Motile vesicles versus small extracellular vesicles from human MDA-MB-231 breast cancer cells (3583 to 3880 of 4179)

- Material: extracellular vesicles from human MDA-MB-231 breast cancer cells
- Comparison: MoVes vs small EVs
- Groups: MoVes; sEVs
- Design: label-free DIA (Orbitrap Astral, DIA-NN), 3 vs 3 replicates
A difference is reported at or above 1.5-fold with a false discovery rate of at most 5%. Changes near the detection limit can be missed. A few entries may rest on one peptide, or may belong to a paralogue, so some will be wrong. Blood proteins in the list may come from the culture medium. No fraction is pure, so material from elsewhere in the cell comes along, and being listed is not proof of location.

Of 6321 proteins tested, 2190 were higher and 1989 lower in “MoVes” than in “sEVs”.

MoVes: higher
- NQO2  2-fold
- ASAP3  2-fold
- GBA1  2-fold
- PRCP  2-fold
- SLC12A6  2-fold
- FIS1  2-fold
- NUDC  2-fold
- MTHFS  2-fold
- CHMP7  2-fold
- UFD1  2-fold
- CNN2  2-fold
- NADK  2-fold
- NRDC  2-fold
- CAPG  2-fold
- STMN1  2-fold
- PSME2  2-fold
- TPCN1  2-fold
- C12orf57  2-fold
- ATRAID  2-fold
- UACA  2-fold
- CHORDC1  2-fold
- SLC2A13  2-fold
- CAP1  2-fold
- ROCK2  1.9-fold
- TECPR1  1.9-fold
- SLC35A2  1.9-fold
- SORL1  1.9-fold
- MAN2C1  1.9-fold
- PFDN6  1.9-fold
- TTC39C  1.9-fold
- RPL39  1.9-fold
- FHL1  1.9-fold
- NGFR  1.9-fold
- IQSEC1  1.9-fold
- TAF6  1.9-fold
- AP1G1  1.9-fold
- POF1B  1.9-fold
- ARPC1A  1.9-fold
- SIRT2  1.9-fold
- PSMB4  1.9-fold
- SMYD5  1.9-fold
- PFDN2  1.9-fold
- BLTP1  1.9-fold
- YWHAB  1.9-fold
- HLA-DMA  1.9-fold
- SLC30A1  1.9-fold
- TARS1  1.9-fold
- PSMA1  1.9-fold
- CTNNA1  1.9-fold
- HINT1  1.9-fold
- ZNF185  1.9-fold
- LNPK  1.9-fold
- CAVIN3  1.9-fold
- PLIN3  1.9-fold
- GSDME  1.9-fold
- CFL2  1.9-fold
- TRPM7  1.9-fold
- RPS17  1.9-fold
- ADI1  1.9-fold
- ARHGDIB  1.9-fold
- RNF14  1.9-fold
- HKDC1  1.9-fold
- KCTD9  1.9-fold
- ARHGAP32  1.9-fold
- ARPC1B  1.9-fold
- RAC1  1.9-fold
- SLK  1.9-fold
- TRIO  1.9-fold
- DNAJC1  1.9-fold
- PLPP2  1.9-fold
- ZDHHC2  1.9-fold
- HSPBP1  1.9-fold
- SLC7A5  1.9-fold
- ANO6  1.9-fold
- RNH1  1.9-fold
- CPD  1.9-fold
- WTAP  1.9-fold
- LRIG1  1.9-fold
- CTDNEP1  1.9-fold
- PIN4  1.9-fold
- S100A3  1.9-fold
- CYP2U1  1.9-fold
- ARG1  1.9-fold
- MDP1  1.9-fold
- MAN2B2  1.9-fold
- VBP1  1.9-fold
- FNBP1L  1.9-fold
- CORO1C  1.8-fold
- IMPA1  1.8-fold
- MIF  1.8-fold
- RMND1  1.8-fold
- GSTO1  1.8-fold
- PSMB8  1.8-fold
- LRFN3  1.8-fold
- NIT1  1.8-fold
- HSPA13  1.8-fold
- LEPROTL1  1.8-fold
- CCS  1.8-fold
- F8A1  1.8-fold
- IPO7  1.8-fold
- ERC1  1.8-fold
- SNX14  1.8-fold
- TAX1BP1  1.8-fold
- EZR  1.8-fold
- RAB10  1.8-fold
- AMIGO1  1.8-fold
- EPM2AIP1  1.8-fold
- GALC  1.8-fold
- ANKH  1.8-fold
- LY75  1.8-fold
- SYAP1  1.8-fold
- TRMT11  1.8-fold
- ARMCX3  1.8-fold
- ARF6  1.8-fold
- CLCN4  1.8-fold
- CD276  1.8-fold
- ATG12  1.8-fold
- KPNA4  1.8-fold
- ACTR10  1.8-fold
- RABGGTB  1.8-fold
- PSMA7  1.8-fold
- LIMCH1  1.8-fold
- OBSL1  1.8-fold
- LMNB2  1.8-fold
- MELK  1.8-fold
- GDI2  1.8-fold
- ATL3  1.8-fold
- SPINT2  1.8-fold
- PLEKHA2  1.8-fold
- CNDP2  1.8-fold
- ENO1  1.8-fold
- RPUSD4  1.8-fold
- TK1  1.8-fold
- ZFAND1  1.8-fold
- HLA-F  1.8-fold
- HDDC2  1.8-fold
- BABAM1  1.8-fold
- POR  1.8-fold
- B4GALT5  1.8-fold
- PSMB2  1.8-fold
- TXNL1  1.8-fold
- RPL37A  1.8-fold
- IL6ST  1.8-fold
- AP1S2  1.8-fold
- SLMAP  1.8-fold
- PSME1  1.8-fold
- NDE1  1.8-fold
- CAMK1  1.8-fold
- HEBP2  1.8-fold

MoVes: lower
- ZFYVE28  1.7-fold
- TRIM25  1.7-fold
- DBR1  1.7-fold
- SNAP47  1.7-fold
- DCAF8  1.7-fold
- NEO1  1.7-fold
- TTN  1.7-fold
- ATG7  1.7-fold
- SMCR8  1.7-fold
- RPL18  1.7-fold
- ASCC2  1.7-fold
- PDXK  1.7-fold
- GMPPB  1.7-fold
- RNF130  1.7-fold
- GFPT2  1.7-fold
- ERCC2  1.7-fold
- MAP2K3  1.7-fold
- NARS1  1.7-fold
- BCCIP  1.7-fold
- PWP2  1.7-fold
- CD83  1.7-fold
- EIF4B  1.7-fold
- MICAL2  1.7-fold
- WDR11  1.7-fold
- PANK3  1.7-fold
- METTL2B  1.7-fold
- FNDC3B  1.7-fold
- TBL1XR1  1.7-fold
- TUBB4A  1.7-fold
- PLAA  1.7-fold
- TRPM4  1.7-fold
- RPL36  1.7-fold
- RAB38  1.7-fold
- FRYL  1.7-fold
- COL4A1  1.7-fold
- PLEKHA5  1.7-fold
- ARL8B  1.7-fold
- GCN1  1.7-fold
- RBM4  1.7-fold
- VPS29  1.7-fold
- BECN1  1.7-fold
- SLC9A1  1.7-fold
- UBAP2L  1.7-fold
- HSPA1L  1.7-fold
- XPO7  1.7-fold
- RPS4X  1.7-fold
- IFITM3  1.7-fold
- VPS50  1.7-fold
- MIB1  1.7-fold
- ABCA1  1.7-fold
- SOS2  1.7-fold
- RPL23  1.7-fold
- CCDC91  1.7-fold
- ALDH3B1  1.7-fold
- GSK3A  1.7-fold
- EGLN1  1.7-fold
- EIPR1  1.7-fold
- SLC66A1  1.7-fold
- CHIC2  1.7-fold
- RPL6  1.7-fold
- NOL11  1.7-fold
- PBLD  1.7-fold
- ILF2  1.7-fold
- SPRY4  1.7-fold
- XPO1  1.7-fold
- PELP1  1.6-fold
- NCAPD2  1.6-fold
- ARMC8  1.6-fold
- ANAPC2  1.6-fold
- SRM  1.6-fold
- PELO  1.6-fold
- AHCY  1.6-fold
- RELA  1.6-fold
- KNSTRN  1.6-fold
- ABTB2  1.6-fold
- GSN  1.6-fold
- FRMD8  1.6-fold
- UPF1  1.6-fold
- MRI1  1.6-fold
- SHISA4  1.6-fold
- TIAL1  1.6-fold
- UBA5  1.6-fold
- PTPRS  1.6-fold
- DNAH6  1.6-fold
- MTOR  1.6-fold
- KIF3B  1.6-fold
- RRAGA  1.6-fold
- ASB1  1.6-fold
- PXK  1.6-fold
- EEPD1  1.6-fold
- RALB  1.6-fold
- GLMP  1.6-fold
- UVRAG  1.6-fold
- DDX49  1.6-fold
- JAG1  1.6-fold
- RPL8  1.6-fold
- RAB2B  1.6-fold
- AAR2  1.6-fold
- NACA  1.6-fold
- MAP1S  1.6-fold
- TUT7  1.6-fold
- SF3B3  1.6-fold
- LRBA  1.6-fold
- PLD1  1.6-fold
- IMUP  1.6-fold
- CLUH  1.6-fold
- CCDC43  1.6-fold
- ARHGEF6  1.6-fold
- BAG5  1.6-fold
- DYNC1LI2  1.6-fold
- USP15  1.6-fold
- OGFR  1.6-fold
- NAA30  1.6-fold
- AKAP10  1.6-fold
- AIMP1  1.6-fold
- SLC12A7  1.6-fold
- TSR3  1.6-fold
- SLC1A4  1.6-fold
- PHAX  1.6-fold
- FKBP5  1.6-fold
- ZFR  1.6-fold
- EFEMP1  1.6-fold
- MCAM  1.6-fold
- CCT4  1.6-fold
- STAT1  1.6-fold
- DPP4  1.6-fold
- RPL11  1.6-fold
- PPME1  1.6-fold
- TOMM34  1.6-fold
- EML3  1.6-fold
- ARHGAP35  1.6-fold
- XPO5  1.6-fold
- PGM1  1.6-fold
- MORF4L2  1.6-fold
- EGFL7  1.6-fold
- NSUN2  1.6-fold
- PPP6C  1.6-fold
- ATP6V1A  1.6-fold
- GNL3L  1.6-fold
- ATP6V1B2  1.6-fold
- EIF2AK4  1.6-fold
- PI4K2A  1.6-fold
- GID8  1.6-fold
- DHX36  1.6-fold
- STEAP3  1.6-fold
- PTPN1  1.6-fold
- NAA35  1.6-fold
- MAP1B  1.6-fold
- DDX19A  1.6-fold